## PE P-17:0_22:6

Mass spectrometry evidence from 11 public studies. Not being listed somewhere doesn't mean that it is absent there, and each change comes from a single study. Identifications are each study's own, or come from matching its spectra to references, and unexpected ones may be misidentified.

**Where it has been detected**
- blood plasma (Mus musculus) [3 studies]
- heart (Mus musculus) [2 studies]
- brain (Mus musculus) [2 studies]
- blood plasma (Homo sapiens) [1 study]
- HT-1080 cells (Homo sapiens) [1 study]
- brown adipose tissue (Mus musculus) [1 study]
- kidney (Mus musculus) [1 study]
- skeletal muscle (Mus musculus) [1 study]
- ear skin (Mus musculus) [1 study]
- heart ventricle (Mus musculus) [1 study]
- liver (Mus musculus) [1 study]

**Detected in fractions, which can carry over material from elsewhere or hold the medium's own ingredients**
- skeletal muscle, mitochondria (Homo sapiens) [1 study]
- kidney cortex, mitochondria (Rattus norvegicus) [1 study]

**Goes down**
- alkylglycerol diet vs standard chow, in dilated cardiomyopathy — blood plasma of 26-week-old female mice — 1.9× (n=7)
- alkylglycerol diet vs standard chow, in non-transgenic mice — blood plasma of 26-week-old female mice — 1.6× (n=11)
- alkylglycerol diet vs standard chow, in dilated cardiomyopathy — ventricles of 26-week-old female mice — 1.8× (n=7)
- alkylglycerol diet vs standard chow, in non-transgenic mice — ventricles of 26-week-old female mice — 1.6× (n=11)
- dnPI3K transgene (homozygous) vs non-transgenic, females — ventricles of approximately 20-week-old female FVB/N mice — 1.7× (n=11)